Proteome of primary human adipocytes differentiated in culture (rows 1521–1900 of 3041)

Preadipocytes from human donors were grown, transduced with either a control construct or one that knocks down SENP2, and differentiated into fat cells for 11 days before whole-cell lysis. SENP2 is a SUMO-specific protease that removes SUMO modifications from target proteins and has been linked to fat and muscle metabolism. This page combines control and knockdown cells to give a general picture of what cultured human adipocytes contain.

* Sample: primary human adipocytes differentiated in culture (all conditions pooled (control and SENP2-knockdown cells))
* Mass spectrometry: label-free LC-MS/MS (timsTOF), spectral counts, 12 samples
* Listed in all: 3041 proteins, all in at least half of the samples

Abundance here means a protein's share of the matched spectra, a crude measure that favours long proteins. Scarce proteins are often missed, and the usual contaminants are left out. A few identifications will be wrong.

rank,gene,abundance (%)
1521,MIF,0.017
1522,HPRT1,0.017
1523,ARRB1,0.016
1524,H1-5,0.016
1525,IMPDH1,0.016
1526,RPL22,0.016
1527,TIMM9,0.016
1528,RAB32,0.016
1529,NDUFA8,0.016
1530,THEM6,0.016
1531,MRPS17,0.016
1532,ATP5PF,0.016
1533,CCDC22,0.016
1534,ABCF3,0.016
1535,MICOS13,0.016
1536,SNRNP70,0.016
1537,COPS8,0.016
1538,SLC35A4,0.016
1539,CTNNA1,0.016
1540,WASHC2A,0.016
1541,NDUFB4,0.016
1542,PRPSAP2,0.016
1543,TMEM14C,0.016
1544,MYG1,0.016
1545,PCNA,0.016
1546,MAPRE3,0.016
1547,HMBS,0.016
1548,SBDS,0.016
1549,ACTR1B,0.016
1550,CD59,0.016
1551,REEP5,0.016
1552,MARCHF5,0.016
1553,AGL,0.016
1554,ATP5ME,0.016
1555,KPNA6,0.016
1556,TIAL1,0.016
1557,MAP1S,0.016
1558,PPCS,0.016
1559,SRSF3,0.016
1560,DERL1,0.016
1561,DAZAP1,0.016
1562,MIA3,0.016
1563,UAP1L1,0.016
1564,PIP4P1,0.016
1565,EIF2AK2,0.016
1566,ADD3,0.016
1567,PSMD9,0.016
1568,SH3BGRL3,0.016
1569,FNTA,0.016
1570,DYNLT1,0.016
1571,LAMTOR3,0.016
1572,RPS23,0.016
1573,NDUFS6,0.016
1574,CAVIN2,0.016
1575,ACYP2,0.016
1576,MOSPD2,0.016
1577,GUSB,0.016
1578,RHOG,0.016
1579,PHLDB1,0.016
1580,EIF2S2,0.016
1581,IST1,0.016
1582,LYPLA1,0.016
1583,ELAVL1,0.016
1584,APOL2,0.016
1585,PFN2,0.016
1586,UBE2K,0.016
1587,NAGA,0.016
1588,RRAGC,0.016
1589,SLC27A4,0.015
1590,EARS2,0.015
1591,SCPEP1,0.015
1592,SPRYD4,0.015
1593,PFDN2,0.015
1594,DNAJC3,0.015
1595,RIDA,0.015
1596,ATP2C1,0.015
1597,MACROD1,0.015
1598,HNRNPAB,0.015
1599,TMED2,0.015
1600,ATP6V0C,0.015
1601,EXOC8,0.015
1602,ACSS3,0.015
1603,ATAD1,0.015
1604,USP15,0.015
1605,MOXD1,0.015
1606,RRS1,0.015
1607,SPTLC1,0.015
1608,PITPNA,0.015
1609,GADD45GIP1,0.015
1610,CPSF7,0.015
1611,CA2,0.015
1612,CORO1B,0.015
1613,TBCD,0.015
1614,UQCC1,0.015
1615,CDIPT,0.015
1616,MYO6,0.015
1617,SDF2,0.015
1618,ARPC5,0.015
1619,RAB35,0.015
1620,CSNK2B,0.015
1621,RPL19,0.015
1622,PGRMC2,0.015
1623,TM7SF2,0.015
1624,AACS,0.015
1625,EFNB1,0.015
1626,SNRPB,0.015
1627,RPL13A,0.015
1628,EMC3,0.015
1629,UBAP2L,0.015
1630,AUP1,0.015
1631,ARL6IP1,0.015
1632,TOLLIP,0.015
1633,GMFB,0.015
1634,PPIF,0.015
1635,SSBP1,0.015
1636,CDC42,0.015
1637,MPV17,0.015
1638,PARP4,0.015
1639,IPO9,0.015
1640,SIAE,0.015
1641,NID2,0.015
1642,PIK3R4,0.015
1643,XPO7,0.015
1644,ARFIP1,0.015
1645,PGAM5,0.015
1646,PALMD,0.015
1647,SEC23IP,0.015
1648,RCC1,0.015
1649,UQCRQ,0.015
1650,MAGT1,0.015
1651,LAMP2,0.015
1652,FAM114A2,0.015
1653,TBC1D15,0.015
1654,CAPRIN1,0.015
1655,GFM2,0.015
1656,SLC2A4,0.015
1657,STON1,0.015
1658,PFDN6,0.015
1659,SYAP1,0.015
1660,NDUFAF4,0.015
1661,COTL1,0.015
1662,RDH14,0.014
1663,NAT10,0.014
1664,DNAJA2,0.014
1665,SNRPE,0.014
1666,SNX5,0.014
1667,TGFBI,0.014
1668,MMS19,0.014
1669,HACL1,0.014
1670,OSBPL1A,0.014
1671,CZIB,0.014
1672,HNRNPH3,0.014
1673,DKC1,0.014
1674,CTBS,0.014
1675,NCKAP1,0.014
1676,PXDN,0.014
1677,DNAJC10,0.014
1678,SEC13,0.014
1679,C3,0.014
1680,NDUFA11,0.014
1681,MAT2B,0.014
1682,PIR,0.014
1683,SF3B2,0.014
1684,ATP6V1H,0.014
1685,UFD1,0.014
1686,CARM1,0.014
1687,PURA,0.014
1688,DGAT1,0.014
1689,MRM3,0.014
1690,SH3KBP1,0.014
1691,CERT1,0.014
1692,COA6,0.014
1693,SEC62,0.014
1694,MRPS9,0.014
1695,SLIRP,0.014
1696,PPP1R14B,0.014
1697,RBBP4,0.014
1698,TMEM33,0.014
1699,NUBP2,0.014
1700,PON2,0.014
1701,YME1L1,0.014
1702,TBC1D13,0.014
1703,GLOD4,0.014
1704,ERH,0.014
1705,NUBPL,0.014
1706,NAV1,0.014
1707,NDUFB6,0.014
1708,RAB6A,0.014
1709,VPS45,0.014
1710,SUN2,0.014
1711,ARMC1,0.014
1712,STAU1,0.014
1713,MRPS27,0.014
1714,DERA,0.014
1715,MYL12B,0.014
1716,ITPA,0.014
1717,ADA,0.014
1718,GPHN,0.014
1719,SIGMAR1,0.014
1720,WDR77,0.014
1721,PARS2,0.014
1722,MRPL19,0.014
1723,EXOC7,0.014
1724,PTGR2,0.014
1725,PDK1,0.014
1726,ELOVL5,0.014
1727,PDXDC1,0.014
1728,SCFD2,0.014
1729,RPL34,0.014
1730,SNRPD1,0.014
1731,TRNT1,0.014
1732,SDR39U1,0.014
1733,MTX1,0.014
1734,UBE2N,0.014
1735,NUDT21,0.014
1736,VPS4B,0.014
1737,PIGT,0.014
1738,GRSF1,0.014
1739,UCHL3,0.014
1740,MMAB,0.014
1741,MTFR1L,0.014
1742,NUP205,0.014
1743,EBP,0.013
1744,PI4K2A,0.013
1745,AUH,0.013
1746,CBR3,0.013
1747,APPL1,0.013
1748,ACOX2,0.013
1749,ISCU,0.013
1750,PDIA5,0.013
1751,PRPSAP1,0.013
1752,EIF4E,0.013
1753,CD63,0.013
1754,DHTKD1,0.013
1755,PGP,0.013
1756,S100A13,0.013
1757,ABCC1,0.013
1758,MBLAC2,0.013
1759,SSR1,0.013
1760,CHP1,0.013
1761,RPF2,0.013
1762,GNAI3,0.013
1763,SORBS1,0.013
1764,GIT2,0.013
1765,ADAMTSL4,0.013
1766,UBFD1,0.013
1767,TXNDC17,0.013
1768,EPN1,0.013
1769,SHPK,0.013
1770,TMEM126A,0.013
1771,SH3GL1,0.013
1772,SH3PXD2A,0.013
1773,NRP1,0.013
1774,UBA3,0.013
1775,LYRM7,0.013
1776,CLPX,0.013
1777,MTPN,0.013
1778,ACAD10,0.013
1779,TIMM23,0.013
1780,SKIC8,0.013
1781,PTGR3,0.013
1782,EWSR1,0.013
1783,CPSF6,0.013
1784,HMGA1,0.013
1785,CSNK2A2,0.013
1786,CUL1,0.013
1787,LAMTOR2,0.013
1788,MRPS5,0.013
1789,RHEB,0.013
1790,PAFAH1B2,0.013
1791,CHMP5,0.013
1792,NDUFS5,0.013
1793,MID1IP1,0.013
1794,ATP6AP2,0.013
1795,EIF2B2,0.013
1796,MRPL14,0.013
1797,GNPDA2,0.013
1798,GEMIN5,0.013
1799,AP2S1,0.013
1800,SSRP1,0.013
1801,FAM98B,0.013
1802,COX6A1,0.013
1803,MRPS26,0.013
1804,RMDN1,0.013
1805,EPS15,0.013
1806,NDUFA2,0.013
1807,DAD1,0.013
1808,RPL31,0.013
1809,PTGES3,0.013
1810,PTX3,0.013
1811,MRPL23,0.013
1812,DRG2,0.013
1813,SEC63,0.013
1814,VTA1,0.013
1815,VPS18,0.013
1816,EXOC6B,0.013
1817,UBXN4,0.013
1818,TMEM119,0.013
1819,MRPL48,0.013
1820,BAX,0.013
1821,MBOAT7,0.013
1822,PSPC1,0.013
1823,TMPO,0.013
1824,RAB5A,0.013
1825,JAGN1,0.013
1826,GSTT1,0.013
1827,SIRT2,0.013
1828,MRPL3,0.013
1829,ENOPH1,0.013
1830,SCAMP4,0.013
1831,H2AX,0.013
1832,RPL28,0.013
1833,RPL35,0.013
1834,RPS25,0.013
1835,RRM2B,0.013
1836,PROCR,0.013
1837,SRSF1,0.013
1838,ERLEC1,0.013
1839,RMND1,0.012
1840,NIPSNAP2,0.012
1841,EMILIN2,0.012
1842,PEX3,0.012
1843,GOLT1B,0.012
1844,MT-CO2,0.012
1845,FHL2,0.012
1846,ARL3,0.012
1847,TIMM8B,0.012
1848,FAM162A,0.012
1849,PURB,0.012
1850,SRP19,0.012
1851,COA3,0.012
1852,ATG3,0.012
1853,EIF4H,0.012
1854,RAE1,0.012
1855,VPS11,0.012
1856,NDUFB7,0.012
1857,IDE,0.012
1858,OSTF1,0.012
1859,SOAT1,0.012
1860,CUL2,0.012
1861,SCGN,0.012
1862,CLTA,0.012
1863,SEC24A,0.012
1864,PMM2,0.012
1865,EIF4B,0.012
1866,DBN1,0.012
1867,RALY,0.012
1868,CDK5RAP3,0.012
1869,NDRG1,0.012
1870,SNX3,0.012
1871,KCMF1,0.012
1872,THOP1,0.012
1873,PABPC4,0.012
1874,RBM14,0.012
1875,SF3A1,0.012
1876,CDK5,0.012
1877,GNAQ,0.012
1878,METAP2,0.012
1879,DHRS1,0.012
1880,RAB22A,0.012
1881,RANBP1,0.012
1882,BROX,0.012
1883,MT-ND1,0.012
1884,SLFN5,0.012
1885,UBE2M,0.012
1886,TUBG1,0.012
1887,SLC12A4,0.012
1888,TARDBP,0.012
1889,RAB3GAP1,0.012
1890,PBLD,0.012
1891,STX5,0.012
1892,QNG1,0.012
1893,TMSB10,0.012
1894,TMEM120A,0.012
1895,G0S2,0.012
1896,GFUS,0.012
1897,TIMM10,0.012
1898,COA4,0.012
1899,COMMD9,0.012
1900,MTIF3,0.012